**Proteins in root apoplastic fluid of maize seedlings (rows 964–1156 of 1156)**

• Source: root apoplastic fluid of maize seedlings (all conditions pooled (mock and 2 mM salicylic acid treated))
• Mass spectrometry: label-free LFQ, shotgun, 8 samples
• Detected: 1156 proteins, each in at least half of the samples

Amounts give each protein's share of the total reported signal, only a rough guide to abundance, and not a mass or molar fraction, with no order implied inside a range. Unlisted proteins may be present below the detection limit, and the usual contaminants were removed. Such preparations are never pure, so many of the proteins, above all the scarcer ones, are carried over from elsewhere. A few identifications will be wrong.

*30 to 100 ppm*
{"id": "A0A096TJA0", "protein": "Peptidase M1 family protein"}
{"id": "A0A1D6EKN7", "protein": "Glutamine-dependent NAD(+) synthetase"}
{"id": "A0A1D6EPN2", "protein": "Ubiquitin receptor RAD23c"}
{"id": "A0A1D6FKG0", "protein": "Aspartic proteinase A1"}
{"id": "A0A1D6FSD2", "protein": "40S ribosomal protein S26"}
{"id": "A0A1D6GEX5", "protein": "Short chain alcohol dehydrogenase1"}
{"id": "A0A1D6GN17", "protein": "Putative serine protease EDA2"}
{"id": "A0A1D6GRB4", "protein": "Alanine aminotransferase5"}
{"id": "A0A1D6GRR8", "protein": "Acetyl-CoA carboxylase 1"}
{"id": "A0A1D6H0T6", "protein": "26S proteasome non-ATPase regulatory subunit 2 homolog"}
{"id": "A0A1D6H3D4", "protein": "DUF642 domain-containing protein"}
{"id": "A0A1D6HDL9", "protein": "Phenylalanine ammonia-lyase"}
{"id": "A0A1D6HVN9", "protein": "Survival protein SurE-like phosphatase/nucleotidase"}
{"id": "A0A1D6ICM9", "protein": "SKU5 similar 4"}
{"id": "A0A1D6IHP1", "protein": "ARM repeat superfamily protein"}
{"id": "A0A1D6JAN8", "protein": "Phosphoenolpyruvate carboxylase family protein"}
{"id": "A0A1D6JBI6", "protein": "Glutamate dehydrogenase"}
{"id": "A0A1D6JS30", "protein": "Outer mitochondrial membrane protein porin"}
{"id": "A0A1D6K7C1", "protein": "Glutathione transferase39"}
{"id": "A0A1D6KEX3", "protein": "Adenine phosphoribosyltransferase 1 chloroplastic"}
{"id": "A0A1D6KGV8", "protein": "Alpha/beta-Hydrolases superfamily protein"}
{"id": "A0A1D6KQF0", "protein": "Phosphofructose kinase2"}
{"id": "A0A1D6L054", "protein": "HIPL1 protein"}
{"id": "A0A1D6LCB1", "protein": "Protein EXPORTIN 1A"}
{"id": "A0A1D6LIV6", "protein": "Phenylalanine--tRNA ligase beta subunit cytoplasmic"}
{"id": "A0A1D6LJS9", "protein": "Chaperonin 60 subunit beta 2 chloroplastic"}
{"id": "A0A1D6M2S2", "protein": "ARM repeat superfamily protein"}
{"id": "A0A1D6MBC9", "protein": "Phosphoribosylamine--glycine ligase chloroplastic"}
{"id": "A0A1D6MHQ7", "protein": "ATP-dependent 6-phosphofructokinase 3"}
{"id": "A0A1D6MID4", "protein": "Glutamine--tRNA ligase cytoplasmic"}
{"id": "A0A1D6MRM3", "protein": "ATP-citrate synthase beta chain protein 2"}
{"id": "A0A1D6MXS8", "protein": "Glutathione synthetase"}
{"id": "A0A1D6NG32", "protein": "Ubiquitin-conjugating enzyme E2 36"}
{"id": "A0A1D6NW76", "protein": "Serine/threonine-protein phosphatase 2A 65 kDa regulatory subunit A beta isoform"}
{"id": "A0A1D6PA30", "protein": "Beta-adaptin-like protein C"}
{"id": "A0A1D6PF22", "protein": "26S proteasome non-ATPase regulatory subunit 4"}
{"id": "A0A1D6PN41", "protein": "ATP-citrate synthase alpha chain protein 3"}
{"id": "A0A1D6Q3E0", "protein": "2-hydroxy-3-oxopropionate reductase"}
{"id": "A0A1D6QMX5", "protein": "26S proteasome non-ATPase regulatory subunit 3 homolog A"}
{"id": "B4F8J8", "protein": "Pyruvate kinase"}
{"id": "B4FE30", "protein": "10 kDa chaperonin"}
{"id": "B4FHX3", "protein": "60S ribosomal protein L23"}
{"id": "B4FPE6", "protein": "Alcohol dehydrogenase-like 6"}
{"id": "B4FRP4", "protein": "Endonuclease 2"}
{"id": "B4FRR0", "protein": "Gamma-glutamylcyclotransferase"}
{"id": "B4FS49", "protein": "T-complex protein 1 subunit epsilon"}
{"id": "B4FU40", "protein": "Cytosolic Fe-S cluster assembly factor NBP35"}
{"id": "B4FVE3", "protein": "Farnesyl diphosphate synthase3"}
{"id": "B6T872", "protein": "60S ribosomal protein L32"}
{"id": "B8A0F3", "protein": "Hydroxymethylbutenyl diphosphate synthase1"}
{"id": "B8A2B0", "protein": "Aspartic proteinase A1"}
{"id": "C0P309", "protein": "Saposin B domain-containing protein"}
{"id": "C0P5A7", "protein": "Growth-regulating-factor-inteacting factor2"}
{"id": "C0P5B0", "protein": "Asparaginyl-tRNA synthetase, cytoplasmic 3"}
{"id": "C0PHD8", "protein": "Aldehyde dehydrogenase family 7 member B4"}
{"id": "C4IZ94", "protein": "Ornithine carbamoyltransferase chloroplastic"}
{"id": "C4JA36", "protein": "Binding partner of ACD11 1"}
{"id": "CCOAOMT1/CCOAOMT2", "protein": "Caffeoyl-CoA O-methyltransferase 1"}
{"id": "K7UDG5", "protein": "Proline--tRNA ligase cytoplasmic"}
{"id": "K7V5I3", "protein": "12-oxo-phytodienoic acid reductase2"}
{"id": "K7VUU0", "protein": "Protein DJ-1 homolog B"}
{"id": "K7VW90", "protein": "Putative mediator of RNA polymerase II transcription subunit 37c"}
{"id": "LOC100216632", "protein": "Peroxidase"}
{"id": "LOC100216659", "protein": "DUF538 family protein"}
{"id": "LOC100273206", "protein": "Early nodulin-like protein 9"}
{"id": "LOC100274054", "protein": "Fasciclin-like arabinogalactan protein 2"}
{"id": "LOC100276794", "protein": "Putative FAD-binding Berberine family protein"}
{"id": "LOC100281689", "protein": "Putative carboxylesterase 15"}
{"id": "LOC100282109", "protein": "Stem 28 kDa glycoprotein"}
{"id": "LOC100282507", "protein": "Lactoylglutathione lyase / glyoxalase I family protein"}
{"id": "LOC100283053", "protein": "1-aminocyclopropane-1-carboxylate oxidase 1"}
{"id": "LOC100283694", "protein": "NAD(P)-linked oxidoreductase superfamily protein"}
{"id": "LOC100283919", "protein": "4-hydroxy-4-methyl-2-oxoglutarate aldolase"}
{"id": "LOC100284103", "protein": "pyruvate dehydrogenase (acetyl-transferring)"}
{"id": "LOC100286151", "protein": "Caffeoyl-CoA O-methyltransferase 1"}
{"id": "LOC100382511", "protein": "Alkaline/neutral invertase CINV2"}
{"id": "LOC103629160", "protein": "Peroxidase"}
{"id": "LOC103630457", "protein": "GroES-like zinc-binding alcohol dehydrogenase family protein"}
{"id": "LOC103647994", "protein": "Apyrase 1"}
{"id": "LOC103649679", "protein": "Glycosyltransferase"}
{"id": "LOC103653801", "protein": "Adenosine kinase 2"}
{"id": "RPP2A", "protein": "Large ribosomal subunit protein P2A"}
{"id": "ZEAMMB73_Zm00001d009640", "protein": "Malate dehydrogenase"}
{"id": "ZEAMMB73_Zm00001d018367", "protein": "Spermidine hydroxycinnamoyl transferase"}
{"id": "ZEAMMB73_Zm00001d018629", "protein": "Dirigent protein"}
{"id": "ZEAMMB73_Zm00001d026505", "protein": "Uncharacterized protein"}
{"id": "ZEAMMB73_Zm00001d034602", "protein": "Brown midrib2"}
{"id": "ZEAMMB73_Zm00001d034853", "protein": "Uncharacterized protein"}
{"id": "ZEAMMB73_Zm00001d037768", "protein": "Threonine synthase 1 chloroplastic"}
{"id": "ZEAMMB73_Zm00001d039010", "protein": "Fasciclin-like arabinogalactan protein 7"}
{"id": "ZEAMMB73_Zm00001d039146", "protein": "Carboxypeptidase"}
{"id": "ZEAMMB73_Zm00001d040555", "protein": "Zea CEFD homolog1"}
{"id": "ZEAMMB73_Zm00001d044467", "protein": "50S ribosomal protein L34"}
{"id": "ZEAMMB73_Zm00001d046801", "protein": "Putative serine peptidase S28 family protein"}
{"id": "ZEAMMB73_Zm00001d049351", "protein": "Thioesterase superfamily protein"}
{"id": "ZEAMMB73_Zm00001d050178", "protein": "Eukaryotic aspartyl protease family protein"}
{"id": "ZEAMMB73_Zm00001d050666", "protein": "2-Cys peroxiredoxin BAS1 chloroplastic"}

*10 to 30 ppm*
{"gene or accession": "A0A1D6DVX7", "description": "6,7-dimethyl-8-ribityllumazine synthase"}
{"gene or accession": "A0A1D6E838", "description": "Topoisomerase-like protein"}
{"gene or accession": "A0A1D6EJ56", "description": "Ubiquitin-activating enzyme E1 2"}
{"gene or accession": "A0A1D6EM93", "description": "Lecithin-cholesterol acyltransferase-like 1"}
{"gene or accession": "A0A1D6ENT5", "description": "Putative leucyl-tRNA synthetase"}
{"gene or accession": "A0A1D6EXJ7", "description": "Villin-4"}
{"gene or accession": "A0A1D6FF47", "description": "Ubiquitin carboxyl-terminal hydrolase"}
{"gene or accession": "A0A1D6H1H6", "description": "Porphobilinogen deaminase chloroplastic"}
{"gene or accession": "A0A1D6HH88", "description": "Pectin acetylesterase"}
{"gene or accession": "A0A1D6HLQ1", "description": "Bifunctional D-cysteine desulfhydrase/1-aminocyclopropane-1-carboxylate deaminase mitochondrial"}
{"gene or accession": "A0A1D6IT93", "description": "ACT domain-containing protein ACR12"}
{"gene or accession": "A0A1D6JEH5", "description": "Putative leucine-rich repeat receptor-like protein kinase family protein"}
{"gene or accession": "A0A1D6JJ37", "description": "Farnesylcysteine lyase"}
{"gene or accession": "A0A1D6JR67", "description": "Alcohol dehydrogenase-like 2"}
{"gene or accession": "A0A1D6LCV8", "description": "ABC transporter G family member 34"}
{"gene or accession": "A0A1D6LNL2", "description": "UDP-sugar pyrophosphorylase"}
{"gene or accession": "A0A1D6LWP2", "description": "Ketose-bisphosphate aldolase class-II family protein"}
{"gene or accession": "A0A1D6M9X4", "description": "O-methyltransferase ZRP4"}
{"gene or accession": "A0A1D6MZY3", "description": "Transducin family protein / WD-40 repeat family protein"}
{"gene or accession": "A0A1D6ND55", "description": "Glycosyltransferase"}
{"gene or accession": "A0A1D6NJW9", "description": "Carbamoyl-phosphate synthase large chain chloroplastic"}
{"gene or accession": "A0A1D6PAV4", "description": "Nardilysin-like"}
{"gene or accession": "A0A1D6QQ17", "description": "T-complex protein 1 subunit gamma"}
{"gene or accession": "A0A1D6QQR3", "description": "Putative coatomer beta subunit family protein"}
{"gene or accession": "AR4", "description": "Aldose reductase"}
{"gene or accession": "B4F9B2", "description": "Acetyl-CoA acetyltransferase, cytosolic 1"}
{"gene or accession": "B4FAN3", "description": "Glycosyltransferase"}
{"gene or accession": "B4FPJ2", "description": "Sm-like protein LSM3B"}
{"gene or accession": "B4FQJ2", "description": "Dihydropyrimidinase"}
{"gene or accession": "B4FSG4", "description": "Jasmonate-induced protein"}
{"gene or accession": "B4FTA4", "description": "Uricase"}
{"gene or accession": "B4FUA7", "description": "Aldehyde dehydrogenase"}
{"gene or accession": "B4FVD6", "description": "V-type proton ATPase subunit D"}
{"gene or accession": "B6SK03", "description": "Ubiquitin-conjugating enzyme E2 variant 1C"}
{"gene or accession": "B6SZ83", "description": "Actin-7"}
{"gene or accession": "B6T914", "description": "Pop3 peptide"}
{"gene or accession": "B6TY10", "description": "Dihydroflavonol-4-reductase"}
{"gene or accession": "B6U6Z4", "description": "Dihydroorotase"}
{"gene or accession": "C0P6Z2", "description": "Cyclase family protein"}
{"gene or accession": "C0PFG4", "description": "Alpha/beta-Hydrolases superfamily protein"}
{"gene or accession": "C0PFN4", "description": "Glucose-6-phosphate 1-epimerase"}
{"gene or accession": "C4JBB4", "description": "Co-chaperone protein SBA1"}
{"gene or accession": "K7U7U1", "description": "Sulfurtransferase"}
{"gene or accession": "K7UQT7", "description": "Putative elongation factor 1-gamma 2"}
{"gene or accession": "K7UQW6", "description": "Glycosyltransferase"}
{"gene or accession": "K7VVX9", "description": "Putative alcohol dehydrogenase superfamily protein"}
{"gene or accession": "LOC100191987", "description": "Histidinol-phosphate aminotransferase 2 chloroplastic"}
{"gene or accession": "LOC100216722", "description": "Cysteine synthase"}
{"gene or accession": "LOC100272900", "description": "Malate dehydrogenase"}
{"gene or accession": "LOC100272949", "description": "KDEL-tailed cysteine endopeptidase CEP1"}
{"gene or accession": "LOC100273295", "description": "Plasma membrane-associated cation-binding protein 1"}
{"gene or accession": "LOC100273650", "description": "Putative carboxylesterase 8"}
{"gene or accession": "LOC100280704", "description": "Beta-hexosaminidase"}
{"gene or accession": "LOC100282116", "description": "Haloacid dehalogenase-like hydrolase domain-containing protein Sgpp"}
{"gene or accession": "LOC100282124", "description": "Peroxidase"}
{"gene or accession": "LOC100282186", "description": "Alpha/beta-Hydrolases superfamily protein"}
{"gene or accession": "LOC100282205", "description": "Aminoacylase-1"}
{"gene or accession": "LOC100282762", "description": "DNA repair protein RAD23"}
{"gene or accession": "LOC100283778", "description": "Glycine-rich RNA-binding protein 2"}
{"gene or accession": "LOC100284135", "description": "Early nodulin-like protein 8"}
{"gene or accession": "LOC100284721", "description": "3-N-debenzoyl-2-deoxytaxol N-benzoyltransferase"}
{"gene or accession": "LOC100381841", "description": "Haloacid dehalogenase-like hydrolase (HAD) superfamily protein"}
{"gene or accession": "LOC103627361", "description": "60S ribosomal protein L6"}
{"gene or accession": "LOC103629360", "description": "HXXXD-type acyl-transferase family protein"}
{"gene or accession": "LOC103629835", "description": "Putative FAD-binding Berberine family protein"}
{"gene or accession": "LOC103635911", "description": "Basic endochitinase B"}
{"gene or accession": "LOC103646736", "description": "Amidase family protein"}
{"gene or accession": "LOC103654693", "description": "Xyloglucan endotransglucosylase/hydrolase"}
{"gene or accession": "MNB1B", "description": "DNA-binding protein MNB1B"}
{"gene or accession": "TIP2-1/TIP2-2", "description": "Aquaporin TIP2-1"}
{"gene or accession": "TUBB5/TUBB8/TUBB6/…", "description": "Tubulin beta-5 chain"}
{"gene or accession": "ZEAMMB73_Zm00001d004687", "description": "O-methyltransferase ZRP4"}
{"gene or accession": "ZEAMMB73_Zm00001d007422", "description": "Aminopeptidase P1"}
{"gene or accession": "ZEAMMB73_Zm00001d011832", "description": "G-type lectin S-receptor-like serine/threonine-protein kinase SD2-5"}
{"gene or accession": "ZEAMMB73_Zm00001d014355", "description": "60S ribosomal protein L27"}
{"gene or accession": "ZEAMMB73_Zm00001d023395", "description": "Pop3 peptide"}
{"gene or accession": "ZEAMMB73_Zm00001d030223", "description": "ATP binding protein"}
{"gene or accession": "ZEAMMB73_Zm00001d034427", "description": "Systemin receptor SR160"}
{"gene or accession": "ZEAMMB73_Zm00001d038195", "description": "Putative inactive leucine-rich repeat receptor-like protein kinase"}
{"gene or accession": "ZEAMMB73_Zm00001d046424", "description": "Agglutinin-2"}
{"gene or accession": "ZEAMMB73_Zm00001d047584", "description": "Eukaryotic aspartyl protease family protein"}
{"gene or accession": "ZEAMMB73_Zm00001d051650", "description": "Sucrose cleavage protein-like protein"}

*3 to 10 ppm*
{"id": "A0A1D6DZS4", "description": "UDP-N-acetylglucosamine diphosphorylase 2"}
{"id": "A0A1D6H850", "description": "Importin beta-like SAD2"}
{"id": "A0A1D6IEH7", "description": "V-type proton ATPase subunit H"}
{"id": "A0A1D6K8X7", "description": "Eukaryotic translation initiation factor 3 subunit B"}
{"id": "A0A1D6L221", "description": "Exportin-2"}
{"id": "A0A1D6NIA8", "description": "Neutral/alkaline non-lysosomal ceramidase"}
{"id": "B4F822", "description": "Proteasome subunit alpha type"}
{"id": "C4J093", "description": "Adenylate kinase 4"}
{"id": "LOC100191769", "description": "Peroxidase"}
{"id": "LOC100279270", "description": "Long chain acyl-CoA synthetase 1"}
{"id": "LOC100282827", "description": "Glycosyltransferase"}
{"id": "LOC542144", "description": "Mitogen-activated protein kinase"}
{"id": "pis7", "description": "Protease inhibitor"}
{"id": "ZEAMMB73_Zm00001d037969", "description": "Inhibitor I family protein"}